Protein abundance in lung tissue of wild-type domestic pigs (1 to 418 of 4599)

Whole lung tissue was taken from two-year-old female German Landrace-Swabian-Hall crossbred pigs, wild-type littermates of pigs carrying a mutant insulin gene that causes insulin-deficient diabetes. The animals were bled out after euthanasia, and randomly sampled pieces of lung were frozen, pulverised and analysed by label-free data-independent acquisition proteomics. These untreated animals served as the healthy reference for the diabetic model.

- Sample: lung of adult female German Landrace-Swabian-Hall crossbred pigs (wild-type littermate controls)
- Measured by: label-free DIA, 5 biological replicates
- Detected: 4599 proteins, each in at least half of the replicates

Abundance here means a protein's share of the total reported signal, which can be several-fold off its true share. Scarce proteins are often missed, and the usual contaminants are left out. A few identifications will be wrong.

| Symbol | Description | Amount (%) | Seen in |
| --- | --- | --- | --- |
| HBB | Hemoglobin subunit beta | 28 | 5/5 |
| CBR2 | Carbonyl reductase [NADPH] 2 | 3.5 | 5/5 |
| ALB | Albumin | 3 | 5/5 |
| VIM | Vimentin | 1.1 | 5/5 |
| ANXA2 | Annexin A2 | 0.91 | 5/5 |
| ANXA5 | Annexin | 0.88 | 5/5 |
| AHNAK | AHNAK nucleoprotein | 0.85 | 5/5 |
| TGM2 | Transglutaminase 2 | 0.66 | 5/5 |
| PRDX2 | Peroxiredoxin-2 | 0.56 | 5/5 |
| TF | Serotransferrin | 0.51 | 5/5 |
| PPIA | Peptidyl-prolyl cis-trans isomerase A | 0.5 | 5/5 |
| COL1A1 | Collagen alpha-1(I) chain preproprotein | 0.43 | 5/5 |
| LMNA | Prelamin-A/C | 0.41 | 5/5 |
| LOC100156325 | SERPIN domain-containing protein | 0.4 | 5/5 |
| CFL1 | Cofilin-1 | 0.4 | 5/5 |
| FGB | Fibrinogen beta chain | 0.39 | 5/5 |
| TAGLN2 | Transgelin | 0.39 | 5/5 |
| LOC100523213 | Ig-like domain-containing protein | 0.34 | 5/5 |
| YWHAZ | Tyrosine 3-monooxygenase/tryptophan 5-monooxygenase activation protein zeta | 0.34 | 5/5 |
| GAPDH | Glyceraldehyde-3-phosphate dehydrogenase | 0.33 | 5/5 |
| OGN | Mimecan | 0.32 | 5/5 |
| CAVIN1 | Caveolae associated protein 1 | 0.31 | 5/5 |
| TAGLN | Transgelin | 0.31 | 5/5 |
| FLNA | Filamin A | 0.28 | 5/5 |
| BLVRB | Biliverdin reductase B | 0.28 | 5/5 |
| GSN | Gelsolin | 0.28 | 5/5 |
| MSN | Moesin | 0.28 | 5/5 |
| FGA | Fibrinogen alpha chain | 0.27 | 5/5 |
| COL6A2 | Collagen type VI alpha 2 chain | 0.27 | 5/5 |
| EHD2 | EH domain containing 2 | 0.27 | 5/5 |
| LGALS1 | Galectin-1 | 0.27 | 5/5 |
| EEF1A1 | Elongation factor 1-alpha | 0.26 | 5/5 |
| HSPB1 | Heat shock protein beta-1 | 0.26 | 5/5 |
| DES | Desmin | 0.26 | 5/5 |
| CD9 | CD9 antigen | 0.26 | 5/5 |
| CA1 | Carbonic anhydrase | 0.26 | 5/5 |
| A2M | Uncharacterized protein | 0.24 | 5/5 |
| APOA1 | Apolipoprotein A-I | 0.24 | 5/5 |
| S100A6 | Protein S100-A6 | 0.23 | 3/5 |
| TPM4 | Tropomyosin alpha-4 chain | 0.23 | 5/5 |
| VCL | Vinculin | 0.22 | 5/5 |
| COL6A1 | Uncharacterized protein | 0.22 | 5/5 |
| COL6A3 | Collagen type VI alpha 3 chain | 0.22 | 5/5 |
| CAVIN2 | Caveolae associated protein 2 | 0.22 | 5/5 |
| MYL12A | Myosin regulatory light chain 12B | 0.22 | 5/5 |
| HNRNPA2B1 | Heterogeneous nuclear ribonucleoproteins A2/B1 | 0.22 | 5/5 |
| TPM1 | Tropomyosin alpha-1 chain | 0.21 | 5/5 |
| S100A12 | Protein S100-A12 | 0.21 | 5/5 |
| ANXA1 | Annexin A1 | 0.21 | 5/5 |
| FGG | Fibrinogen gamma chain | 0.21 | 5/5 |
| LUM | Lumican | 0.21 | 5/5 |
| TPM3 | Tropomyosin alpha-3 chain | 0.21 | 5/5 |
| CRIP2 | Uncharacterized protein | 0.21 | 5/5 |
| PEBP1 | Uncharacterized protein | 0.2 | 5/5 |
| MIF | Macrophage migration inhibitory factor | 0.19 | 5/5 |
| SH3BGRL3 | SH3 domain-binding glutamic acid-rich-like protein | 0.19 | 5/5 |
| LOC100513601 | Ig-like domain-containing protein | 0.18 | 5/5 |
| HSP90AA1 | Heat shock protein HSP 90-alpha | 0.18 | 5/5 |
| CALR | Calreticulin | 0.18 | 5/5 |
| TKT | Transketolase | 0.18 | 5/5 |
| HP | Haptoglobin | 0.18 | 5/5 |
| SLC4A1 | Anion exchange protein | 0.18 | 5/5 |
| ATP5F1A | ATP synthase F(1) complex subunit alpha, mitochondrial | 0.18 | 5/5 |
| CA2 | Carbonic anhydrase | 0.18 | 5/5 |
| PKM | Multifunctional fusion protein | 0.17 | 5/5 |
| ADIRF | Adipogenesis regulatory factor | 0.17 | 5/5 |
| MYH9 | Myosin heavy chain 9 | 0.17 | 5/5 |
| TXN | Thioredoxin | 0.17 | 5/5 |
| DPYSL2 | Dihydropyrimidinase-related protein 2 | 0.16 | 5/5 |
| PRDX6 | Peroxiredoxin-6 | 0.16 | 5/5 |
| ARHGDIA | Rho GDP dissociation inhibitor alpha | 0.16 | 5/5 |
| CSRP1 | Cysteine and glycine rich protein 1 | 0.16 | 5/5 |
| RAB33B | RAB33B, member RAS oncogene family | 0.16 | 5/5 |
| THY1 | Thy-1 antigen | 0.15 | 5/5 |
| LOC110258364 | LIM zinc-binding domain-containing protein | 0.15 | 5/5 |
| CNN1 | Calponin-1 | 0.15 | 5/5 |
| HSPA5 | Endoplasmic reticulum chaperone BiP | 0.15 | 5/5 |
| TPI1 | Triosephosphate isomerase | 0.15 | 5/5 |
| SOD1 | Superoxide dismutase [Cu-Zn] | 0.15 | 5/5 |
| C3 | Complement C3 | 0.15 | 5/5 |
| ENO1 | 2-phospho-D-glycerate hydro-lyase | 0.15 | 5/5 |
| ATP5F1B | ATP synthase subunit beta | 0.15 | 5/5 |
| YWHAG | 14_3_3 domain-containing protein | 0.14 | 5/5 |
| PRDX5 | Peroxiredoxin-5 | 0.14 | 5/5 |
| PDIA3 | Protein disulfide-isomerase | 0.14 | 5/5 |
| ACTN1 | Uncharacterized protein | 0.14 | 5/5 |
| TTR | Transthyretin | 0.14 | 5/5 |
| HPX | Hemopexin | 0.14 | 5/5 |
| TLN1 | Talin 1 | 0.13 | 5/5 |
| LDHB | L-lactate dehydrogenase B chain | 0.13 | 5/5 |
| MYH10 | Myosin motor domain-containing protein | 0.13 | 5/5 |
| YWHAB | Tyrosine 3-monooxygenase/tryptophan 5-monooxygenase activation protein beta | 0.13 | 5/5 |
| MYH11 | Myosin-11 | 0.13 | 5/5 |
| PRDX1 | Peroxiredoxin-1 | 0.13 | 5/5 |
| CRK | 14_3_3 domain-containing protein | 0.13 | 5/5 |
| AGER | Advanced glycosylation end-product specific receptor | 0.13 | 5/5 |
| SPTAN1 | Spectrin alpha, non-erythrocytic 1 | 0.13 | 5/5 |
| ALDOA | Fructose-bisphosphate aldolase | 0.13 | 5/5 |
| LASP1 | LIM and SH3 domain protein 1 | 0.13 | 5/5 |
| HSPA8 | Uncharacterized protein | 0.12 | 5/5 |
| CORO1A | Coronin | 0.12 | 5/5 |
| CA4 | Carbonate dehydratase IV | 0.12 | 5/5 |
| LDHA | L-lactate dehydrogenase A chain | 0.12 | 5/5 |
| CYB5R3 | NADH-cytochrome b5 reductase 3 | 0.12 | 5/5 |
| ANXA6 | Annexin | 0.12 | 5/5 |
| YWHAH | Tyrosine 3-monooxygenase/tryptophan 5-monooxygenase activation protein eta | 0.12 | 5/5 |
| SPTBN1 | Spectrin beta chain | 0.12 | 5/5 |
| AHSG | Alpha-2-HS-glycoprotein | 0.12 | 5/5 |
| TUBB | Tubulin beta chain | 0.11 | 5/5 |
| CAT | Catalase | 0.11 | 5/5 |
| S100A9 | S100 calcium binding protein A9 | 0.11 | 5/5 |
| CSTB | Cystatin-B | 0.11 | 5/5 |
| MYH14 | Myosin heavy chain 14 | 0.11 | 5/5 |
| FKBP1A | Peptidylprolyl isomerase | 0.11 | 5/5 |
| DPT | Dermatopontin | 0.11 | 5/5 |
| KRT8 | Keratin 8 | 0.11 | 5/5 |
| PRELP | Prolargin | 0.11 | 5/5 |
| HMGB1 | High mobility group protein B1 | 0.11 | 5/5 |
| ACTN4 | Actinin alpha 4 | 0.11 | 5/5 |
| YWHAQ | 14-3-3 protein theta | 0.11 | 5/5 |
| PGAM1 | Phosphoglycerate mutase | 0.1 | 5/5 |
| CALD1 | Caldesmon 1 | 0.1 | 5/5 |
| LOC106504547 | SERPIN domain-containing protein | 0.1 | 5/5 |
| PPIB | Peptidyl-prolyl cis-trans isomerase | 0.1 | 5/5 |
| DCN | Decorin | 0.1 | 5/5 |
| ARPC5 | Actin-related protein 2/3 complex subunit 5 | 0.1 | 5/5 |
| MARCKS | Myristoylated alanine rich protein kinase C substrate | 0.1 | 5/5 |
| FN1 | Fibronectin | 0.1 | 5/5 |
| MAOA | Amine oxidase [flavin-containing] A | 0.1 | 5/5 |
| MFAP4 | Microfibril associated protein 4 | 0.1 | 5/5 |
| PRDX4 | Peroxiredoxin-4 | 0.098 | 5/5 |
| SRSF3 | Serine and arginine rich splicing factor 3 | 0.096 | 5/5 |
| ALDH2 | Aldehyde dehydrogenase, mitochondrial | 0.094 | 5/5 |
| HNRNPA3 | Heterogeneous nuclear ribonucleoprotein A3 isoform a | 0.093 | 5/5 |
| STOM | Stomatin | 0.091 | 5/5 |
| VAT1 | Synaptic vesicle membrane protein VAT-1 homolog | 0.091 | 5/5 |
| FABP3 | Fatty acid-binding protein, heart | 0.09 | 5/5 |
| RAP1B | Ras-related protein Rap-1b isoform 1 | 0.089 | 5/5 |
| HNRNPK | Heterogeneous nuclear ribonucleoprotein K | 0.089 | 5/5 |
| HSP90B1 | Endoplasmin | 0.089 | 5/5 |
| RTN4 | Reticulon | 0.089 | 5/5 |
| SLC25A3 | Phosphate carrier protein, mitochondrial | 0.089 | 5/5 |
| WDR1 | WD repeat domain 1 | 0.088 | 5/5 |
| FABP5 | Fatty acid binding protein 5 | 0.088 | 5/5 |
| ARPC4 | Actin-related protein 2/3 complex subunit 4 | 0.088 | 5/5 |
| LOC106504545 | SERPIN domain-containing protein | 0.087 | 5/5 |
| CP | Uncharacterized protein | 0.087 | 5/5 |
| EZR | Ezrin | 0.086 | 5/5 |
| RAN | GTP-binding nuclear protein Ran | 0.083 | 5/5 |
| ORM1 | Alpha-1-acid glycoprotein | 0.083 | 5/5 |
| ARPC3 | Actin-related protein 2/3 complex subunit 3 | 0.083 | 5/5 |
| IQGAP1 | Uncharacterized protein | 0.081 | 5/5 |
| SERPINB1 | Leukocyte elastase inhibitor | 0.081 | 5/5 |
| RSU1 | Ras suppressor protein 1 | 0.081 | 5/5 |
| PDLIM1 | PDZ and LIM domain 1 | 0.08 | 5/5 |
| IDH2 | Isocitrate dehydrogenase [NADP], mitochondrial | 0.08 | 5/5 |
| PGK1 | Phosphoglycerate kinase 1 | 0.08 | 5/5 |
| MYO1C | Myosin IC | 0.08 | 5/5 |
| ACTR2 | Actin related protein 2 | 0.079 | 5/5 |
| HSPG2 | Heparan sulfate proteoglycan 2 | 0.079 | 5/5 |
| NID1 | Nidogen 1 | 0.079 | 5/5 |
| LCP1 | Lymphocyte cytosolic protein 1 | 0.079 | 5/5 |
| HSPE1 | 10 kDa heat shock protein, mitochondrial | 0.078 | 5/5 |
| DPP4 | Dipeptidyl peptidase 4 | 0.078 | 5/5 |
| LAP3 | Cytosol aminopeptidase | 0.078 | 5/5 |
| COL4A5 | Collagen type IV alpha 5 chain | 0.078 | 5/5 |
| CLIC4 | Chloride intracellular channel protein | 0.077 | 5/5 |
| KRT18 | Keratin 18 | 0.077 | 5/5 |
| MDH1 | Malate dehydrogenase, cytoplasmic | 0.077 | 5/5 |
| ATP5F1D | ATP synthase F1 subunit delta | 0.077 | 5/5 |
| CAPN2 | Calpain-2 catalytic subunit | 0.076 | 5/5 |
| ALDH9A1 | 4-trimethylaminobutyraldehyde dehydrogenase | 0.076 | 5/5 |
| GNB1 | G protein subunit beta 1 | 0.076 | 5/5 |
| BCAM | Basal cell adhesion molecule | 0.075 | 5/5 |
| CYB5A | Cytochrome b5 | 0.075 | 5/5 |
| S100A10 | Protein S100-A10 | 0.075 | 5/5 |
| LMNB1 | Lamin B1 | 0.074 | 5/5 |
| FHL1 | Four and a half LIM domains 1 | 0.074 | 5/5 |
| CAPNS1 | Calpain small subunit 1 | 0.074 | 5/5 |
| P4HB | Protein disulfide-isomerase | 0.072 | 5/5 |
| LAMC1 | Laminin subunit gamma 1 | 0.072 | 5/5 |
| GPX1 | Glutathione peroxidase 1 | 0.072 | 5/5 |
| PLEC | Plectin | 0.071 | 5/5 |
| CAST | Calpastatin | 0.071 | 5/5 |
| TNS1 | Uncharacterized protein | 0.071 | 5/5 |
| HRG | Histidine rich glycoprotein | 0.07 | 5/5 |
| COL1A2 | Collagen type I alpha 2 chain | 0.07 | 5/5 |
| CDC42 | Cell division control protein 42 homolog | 0.069 | 5/5 |
| TUBA4A | Tubulin alpha chain | 0.069 | 5/5 |
| NCL | Nucleolin | 0.069 | 5/5 |
| CLTC | Clathrin heavy chain | 0.069 | 5/5 |
| SOD2 | Superoxide dismutase [Mn], mitochondrial | 0.068 | 5/5 |
| ARPC2 | Arp2/3 complex 34 kDa subunit | 0.068 | 5/5 |
| CTSD | Cathepsin D | 0.068 | 5/5 |
| PARK7 | Maillard deglycase | 0.068 | 5/5 |
| CLIC5 | Chloride intracellular channel protein | 0.068 | 5/5 |
| FBN1 | Fibrillin-1 | 0.067 | 5/5 |
| SRI | Sorcin | 0.067 | 5/5 |
| F13A1 | Coagulation factor XIII A chain | 0.067 | 5/5 |
| SELENBP1 | Selenium binding protein 1 | 0.067 | 5/5 |
| GC | Gc-globulin | 0.066 | 5/5 |
| CLIC1 | Chloride intracellular channel protein 1 | 0.066 | 5/5 |
| EEF2 | Eukaryotic translation elongation factor 2 | 0.066 | 5/5 |
| MDH2 | Malate dehydrogenase, mitochondrial | 0.066 | 5/5 |
| CORO1B | Coronin | 0.063 | 5/5 |
| PZP | Uncharacterized protein | 0.063 | 5/5 |
| ENPP6 | Glycerophosphocholine cholinephosphodiesterase ENPP6 | 0.063 | 5/5 |
| ZYX | Zyxin | 0.063 | 5/5 |
| PGRMC1 | Membrane-associated progesterone receptor component 1 | 0.063 | 5/5 |
| FMO1 | Flavin-containing monooxygenase 1 | 0.062 | 5/5 |
| MYL9 | Myosin regulatory light polypeptide 9 | 0.062 | 5/5 |
| RETN | Resistin | 0.062 | 5/5 |
| AKR1C3 | Aldo_ket_red domain-containing protein | 0.062 | 5/5 |
| ITGB6 | Integrin beta-6 | 0.062 | 5/5 |
| MAP4 | Microtubule-associated protein | 0.061 | 5/5 |
| SFTPA1 | Pulmonary surfactant-associated protein A | 0.061 | 5/5 |
| HNRNPU | Heterogeneous nuclear ribonucleoprotein U | 0.061 | 5/5 |
| NME2 | Nucleoside diphosphate kinase B | 0.061 | 5/5 |
| DDAH2 | Dimethylargininase | 0.061 | 5/5 |
| TALDO1 | Transaldolase | 0.061 | 5/5 |
| LTF | Lactotransferrin | 0.06 | 5/5 |
| HNRNPM | Heterogeneous nuclear ribonucleoprotein M | 0.059 | 5/5 |
| SFPQ | Splicing factor proline and glutamine rich | 0.059 | 5/5 |
| PALM2AKAP2 | AKAP2_C domain-containing protein | 0.059 | 5/5 |
| TGFBI | Transforming growth factor-beta-induced protein ig-h3 | 0.058 | 5/5 |
| ICAM1 | Intercellular adhesion molecule 1 | 0.058 | 5/5 |
| CAV1 | Caveolin-1 | 0.058 | 5/5 |
| GPRC5A | G protein-coupled receptor class C group 5 member A | 0.058 | 5/5 |
| A1BG | Alpha-1B-glycoprotein | 0.057 | 5/5 |
| EEF1G | Elongation factor 1-gamma | 0.056 | 5/5 |
| CD47 | Leukocyte surface antigen CD47 | 0.056 | 5/5 |
| H1-4 | H1.4 linker histone, cluster member | 0.056 | 5/5 |
| VCP | Transitional endoplasmic reticulum ATPase | 0.056 | 5/5 |
| ANXA4 | Annexin A4 | 0.055 | 5/5 |
| VDAC2 | Non-selective voltage-gated ion channel VDAC2 | 0.055 | 5/5 |
| LOC100158011 | BPTI/Kunitz inhibitor domain-containing protein | 0.055 | 5/5 |
| SEPTIN7 | Septin | 0.055 | 5/5 |
| CFB | Complement factor B | 0.054 | 5/5 |
| FERMT2 | Fermitin family member 2 | 0.054 | 5/5 |
| CNN3 | Calponin | 0.054 | 5/5 |
| COL4A2 | Collagen type IV alpha 2 chain | 0.054 | 5/5 |
| SULT1A3 | Sulfotransferase | 0.054 | 5/5 |
| SQOR | Sulfide:quinone oxidoreductase, mitochondrial | 0.053 | 5/5 |
| JCHAIN | Joining chain of multimeric IgA and IgM | 0.053 | 5/5 |
| GOT2 | Aspartate aminotransferase, mitochondrial | 0.053 | 5/5 |
| ITGB1 | Integrin beta-1 | 0.053 | 5/5 |
| FBLN5 | Fibulin-5 | 0.052 | 5/5 |
| CAP1 | Adenylyl cyclase-associated protein 1 | 0.052 | 5/5 |
| LOC110259262 | C-type lectin domain-containing protein | 0.052 | 5/5 |
| CLU | Clusterin | 0.052 | 5/5 |
| VWF | von Willebrand factor | 0.052 | 5/5 |
| SCGB1A1 | Secretoglobin family 1A member 1 | 0.052 | 5/5 |
| HSPA1B | Heat shock 70 kDa protein 1B | 0.051 | 5/5 |
| PECAM1 | Platelet endothelial cell adhesion molecule | 0.051 | 5/5 |
| CAPZA1 | F-actin-capping protein subunit alpha | 0.051 | 5/5 |
| PLS3 | Plastin 3 | 0.05 | 5/5 |
| HNRNPD | Heterogeneous nuclear ribonucleoprotein D | 0.05 | 5/5 |
| LOC110256441 | Protegrin 4 | 0.05 | 5/5 |
| BCAP31 | B-cell receptor-associated protein | 0.049 | 5/5 |
| RPSA | Small ribosomal subunit protein uS2 | 0.049 | 5/5 |
| METTL7A | Methyltransf_11 domain-containing protein | 0.049 | 5/5 |
| UBE2N | UBC core domain-containing protein | 0.049 | 5/5 |
| PGD | 6-phosphogluconate dehydrogenase, decarboxylating | 0.049 | 5/5 |
| FMO2 | Dimethylaniline monooxygenase | 0.048 | 5/5 |
| ACO2 | Aconitate hydratase, mitochondrial | 0.048 | 5/5 |
| REEP5 | Receptor expression-enhancing protein | 0.048 | 5/5 |
| CAVIN3 | Caveolae associated protein 3 | 0.048 | 5/5 |
| NONO | Non-POU domain containing octamer binding | 0.048 | 5/5 |
| NPM1 | Nucleophosmin | 0.047 | 5/5 |
| LCN2 | Lipocalin 2 | 0.047 | 5/5 |
| HADH | Hydroxyacyl-coenzyme A dehydrogenase, mitochondrial | 0.047 | 5/5 |
| ESD | S-formylglutathione hydrolase | 0.047 | 5/5 |
| RPS3 | Small ribosomal subunit protein uS3 | 0.047 | 5/5 |
| ATP5PD | ATP synthase subunit d, mitochondrial | 0.046 | 5/5 |
| HNRNPA1 | Helix-destabilizing protein | 0.046 | 5/5 |
| BANF1 | BAF nuclear assembly factor 1 | 0.046 | 5/5 |
| MAOB | Amine oxidase [flavin-containing] B | 0.046 | 5/5 |
| SPTA1 | Spectrin alpha, erythrocytic 1 | 0.046 | 5/5 |
| LPP | Uncharacterized protein | 0.045 | 5/5 |
| GPI | Glucose-6-phosphate isomerase | 0.045 | 5/5 |
| ACE | Angiotensin-converting enzyme | 0.045 | 5/5 |
| PDIA6 | Protein disulfide-isomerase A6 | 0.045 | 5/5 |
| PRX | Periaxin | 0.045 | 5/5 |
| RAP1A | RAP1A, member of RAS oncogene family | 0.044 | 5/5 |
| SERPINB9 | SERPIN domain-containing protein | 0.044 | 5/5 |
| DBI | Acyl-CoA-binding protein | 0.044 | 5/5 |
| AKR1A1 | Aldo-keto reductase family 1 member A1 | 0.044 | 5/5 |
| ACTR3 | Actin-like protein 3 | 0.043 | 5/5 |
| RACK1 | Small ribosomal subunit protein RACK1 | 0.043 | 5/5 |
| HSPD1 | 60 kDa chaperonin | 0.043 | 5/5 |
| CTRC | Uncharacterized protein | 0.043 | 5/5 |
| LMNB2 | Lamin B2 | 0.043 | 5/5 |
| LOC110256483 | Carbonyl reductase (NADPH) | 0.043 | 5/5 |
| GDI2 | Rab GDP dissociation inhibitor beta | 0.043 | 5/5 |
| CORO1C | Coronin | 0.043 | 5/5 |
| SUB1 | Activated RNA polymerase II transcriptional coactivator p15 | 0.042 | 5/5 |
| CLTA | Clathrin light chain | 0.042 | 5/5 |
| APOC3 | Apolipoprotein C-III | 0.042 | 5/5 |
| PSMA1 | Proteasome subunit alpha type | 0.042 | 5/5 |
| SH3BGRL | SH3 domain binding glutamate rich protein like | 0.042 | 5/5 |
| ApoN | Ovarian and testicular apolipoprotein N | 0.042 | 5/5 |
| APOA2 | Apolipoprotein A-II | 0.042 | 5/5 |
| S100A8 | Protein S100 | 0.042 | 5/5 |
| RPS7 | 40S ribosomal protein S7 | 0.041 | 5/5 |
| RPS21 | Small ribosomal subunit protein eS21 | 0.041 | 5/5 |
| GDI1 | Rab GDP dissociation inhibitor | 0.041 | 5/5 |
| PEA15 | 15 kDa phosphoprotein enriched in astrocytes | 0.041 | 5/5 |
| LOC100739080 | Peptidase S1 domain-containing protein | 0.041 | 5/5 |
| GLO1 | Lactoylglutathione lyase | 0.041 | 5/5 |
| STIP1 | Stress induced phosphoprotein 1 | 0.041 | 5/5 |
| CAPZB | F-actin-capping protein subunit beta | 0.041 | 5/5 |
| FERMT3 | Fermitin family member 3 | 0.04 | 5/5 |
| LAMB2 | Laminin subunit beta-2 | 0.04 | 5/5 |
| CTNND1 | Catenin delta 1 | 0.04 | 5/5 |
| AKR1B1 | Aldo-keto reductase family 1 member B1 | 0.04 | 5/5 |
| VDAC1 | Non-selective voltage-gated ion channel VDAC1 | 0.04 | 5/5 |
| ST13 | STI1 domain-containing protein | 0.04 | 5/5 |
| ECHS1 | Enoyl-CoA hydratase, mitochondrial | 0.04 | 5/5 |
| PCBP1 | Uncharacterized protein | 0.04 | 5/5 |
| ITIH4 | Inter-alpha-trypsin inhibitor heavy chain H4 | 0.039 | 5/5 |
| LGALS3 | Galectin | 0.039 | 5/5 |
| S100A13 | S100 calcium binding protein A13 | 0.039 | 5/5 |
| ATP5MG | ATP synthase subunit | 0.039 | 5/5 |
| PPL | Periplakin | 0.039 | 5/5 |
| ANXA11 | Annexin | 0.039 | 5/5 |
| ALDH1A1 | Aldehyde dehydrogenase 1 family member A1 | 0.039 | 5/5 |
| KPNB1 | Karyopherin subunit beta 1 | 0.039 | 5/5 |
| HDGF | Heparin binding growth factor | 0.039 | 5/5 |
| ILK | 59 kDa serine/threonine-protein kinase | 0.038 | 5/5 |
| RPS28 | Small ribosomal subunit protein eS28 | 0.038 | 5/5 |
| PSMA4 | Proteasome subunit alpha type | 0.038 | 5/5 |
| RTN3 | Reticulon | 0.038 | 5/5 |
| GLUD1 | Glutamate dehydrogenase 1, mitochondrial | 0.038 | 5/5 |
| ANK1 | Ankyrin 1 | 0.038 | 5/5 |
| HMGB2 | High mobility group protein B2 | 0.038 | 5/5 |
| RANBP1 | RAN binding protein 1 | 0.038 | 5/5 |
| ATP5F1C | ATP synthase subunit gamma | 0.038 | 5/5 |
| PRTN3 | Proteinase 3 | 0.038 | 5/5 |
| AQP5 | Aquaporin-5 | 0.038 | 5/5 |
| PRXL2A | Peroxiredoxin-like 2 activated in M-CSF stimulated monocytes | 0.037 | 5/5 |
| DLST | Dihydrolipoyllysine-residue succinyltransferase component of 2-oxoglutarate dehydrogenase complex, mitochondrial | 0.037 | 5/5 |
| CNN2 | Calponin-2 | 0.037 | 5/5 |
| HNRNPC | Heterogeneous nuclear ribonucleoproteins C1/C2 isoform X2 | 0.037 | 5/5 |
| SYPL1 | MARVEL domain-containing protein | 0.036 | 5/5 |
| ALOX15 | Polyunsaturated fatty acid lipoxygenase ALOX15 | 0.036 | 5/5 |
| CNDP2 | Carnosine dipeptidase 2 | 0.036 | 5/5 |
| MYLK | Myosin light chain kinase, smooth muscle | 0.036 | 5/5 |
| F2 | Prothrombin | 0.036 | 5/5 |
| INMT | Indolethylamine N-methyltransferase isoform 1 | 0.036 | 5/5 |
| SFTPB | Pulmonary surfactant-associated protein B | 0.036 | 5/5 |
| RAD23B | UV excision repair protein RAD23 | 0.036 | 5/5 |
| ITGA3 | Integrin subunit alpha 3 | 0.036 | 5/5 |
| CTNNA1 | Catenin alpha 1 | 0.036 | 5/5 |
| CAV2 | Caveolin-2 | 0.036 | 5/5 |
| G6PD | Glucose-6-phosphate 1-dehydrogenase | 0.035 | 5/5 |
| TJP1 | Tight junction protein 1 | 0.035 | 5/5 |
| ARL8A | ADP ribosylation factor like GTPase 8A | 0.035 | 5/5 |
| DECR1 | 2,4-dienoyl-CoA reductase 1 | 0.035 | 5/5 |
| PGM5 | Phosphoglucomutase 5 | 0.035 | 5/5 |
| PPP2R1A | Serine/threonine-protein phosphatase 2A 65 kDa regulatory subunit A alpha isoform | 0.035 | 5/5 |
| SERPINA1 | Alpha-1-antitrypsin | 0.035 | 5/5 |
| PSME1 | Proteasome activator complex subunit 1 | 0.035 | 5/5 |
| DDOST | Dolichyl-diphosphooligosaccharide--protein glycosyltransferase 48 kDa subunit | 0.035 | 5/5 |
| NID2 | Nidogen 2 | 0.034 | 5/5 |
| SERPINB10 | SERPIN domain-containing protein | 0.034 | 5/5 |
| PSAP | Saposin-B-Val | 0.034 | 5/5 |
| CANX | Calnexin | 0.034 | 5/5 |
| CD177 | CD177 molecule | 0.034 | 5/5 |
| COL18A1 | Collagen type XVIII alpha 1 chain | 0.034 | 5/5 |
| CDH5 | Cadherin-5 | 0.034 | 5/5 |
| ITGA1 | Integrin subunit alpha 1 | 0.034 | 5/5 |
| UBA1 | Ubiquitin-activating enzyme E1 | 0.034 | 5/5 |
| HSP90AB1 | HATPase_c domain-containing protein | 0.034 | 5/5 |
| COL4A3 | Collagen IV NC1 domain-containing protein | 0.034 | 5/5 |
| POSTN | Periostin | 0.034 | 5/5 |
| HNRNPDL | Heterogeneous nuclear ribonucleoprotein D-like isoform a | 0.034 | 5/5 |
| CALU | Calumenin | 0.034 | 5/5 |
| GSTO1 | Glutathione S-transferase omega-1 | 0.034 | 5/5 |
| CAPZA2 | F-actin-capping protein subunit alpha-2 | 0.033 | 5/5 |
| SET | Uncharacterized protein | 0.033 | 5/5 |
| PRORP | Proteasome subunit alpha type | 0.033 | 5/5 |
| SEC14L2 | SEC14-like protein 2 isoform 1 | 0.033 | 5/5 |
| CTSB | Cathepsin B | 0.033 | 5/5 |
| ACTN2 | Actinin alpha 2 | 0.033 | 5/5 |
| CD44 | CD44 antigen | 0.033 | 5/5 |
| VASP | Vasodilator stimulated phosphoprotein | 0.033 | 5/5 |
| CCT5 | CCT-epsilon | 0.033 | 5/5 |
| LBR | 3-beta-hydroxysterol Delta (14)-reductase | 0.033 | 5/5 |
| RDX | Radixin | 0.033 | 5/5 |
| EWSR1 | EWS RNA binding protein 1 | 0.033 | 5/5 |
| RPLP0 | Large ribosomal subunit protein uL10 | 0.033 | 5/5 |
| CTSZ | Cathepsin X | 0.033 | 5/5 |
| FLNB | Filamin B | 0.032 | 5/5 |
| HADHB | Trifunctional enzyme subunit beta, mitochondrial isoform X1 | 0.032 | 5/5 |
| PARVA | Parvin alpha | 0.032 | 5/5 |
| S100A14 | Protein S100-A14 isoform X1 | 0.032 | 5/5 |
| RHOG | Ras homolog family member G | 0.032 | 5/5 |
| EMILIN1 | Elastin microfibril interfacer 1 | 0.032 | 5/5 |
| RAB7A | RAB7A, member RAS oncogene family | 0.032 | 5/5 |
| LOC100624785 | Tubulin beta chain | 0.032 | 5/5 |
| SOD3 | Superoxide dismutase | 0.032 | 5/5 |
| CCT8 | CCT-theta | 0.032 | 5/5 |
| RPLP2 | Large ribosomal subunit protein P2 | 0.031 | 5/5 |
| TRAP1 | TNF receptor associated protein 1 | 0.031 | 5/5 |
| SRSF1 | Serine/arginine-rich splicing factor 1 | 0.031 | 5/5 |
| MT-CO2 | Cytochrome c oxidase subunit 2 | 0.031 | 5/5 |
| RAD23A | UV excision repair protein RAD23 | 0.031 | 5/5 |
| RPS9 | Small ribosomal subunit protein uS4 | 0.031 | 5/5 |
| OXCT1 | Succinyl-CoA:3-ketoacid coenzyme A transferase 1, mitochondrial | 0.031 | 5/5 |
| ATP5PO | ATP synthase peripheral stalk subunit OSCP, mitochondrial | 0.031 | 5/5 |
| THBS1 | Thrombospondin 1 | 0.031 | 5/5 |
| PGLYRP1 | Peptidoglycan-recognition protein | 0.031 | 5/5 |
| ITIH1 | Inter-alpha-trypsin inhibitor heavy chain H1 | 0.031 | 5/5 |
| FTH1 | Ferritin heavy chain | 0.031 | 5/5 |
| RPS20 | Small ribosomal subunit protein uS10 | 0.03 | 5/5 |
| BDH2 | 3-hydroxybutyrate dehydrogenase 2 | 0.03 | 5/5 |
| ARPC1B | Actin-related protein 2/3 complex subunit | 0.03 | 5/5 |
| SRSF2 | Serine/arginine-rich splicing factor 2 | 0.03 | 5/5 |

Haemoglobin beta leads the list by a wide margin, alongside albumin, transferrin, fibrinogen chains and carbonic anhydrase, so trapped blood contributes heavily even after exsanguination. Carbonyl reductase 2 ranks second, consistent with its known high expression in pig lung. Caveolae proteins (CAVIN1, CAVIN2, EHD2) and matrix components such as type I and VI collagens, lumican and mimecan reflect the thin alveolar and vascular walls and the connective tissue of the lung.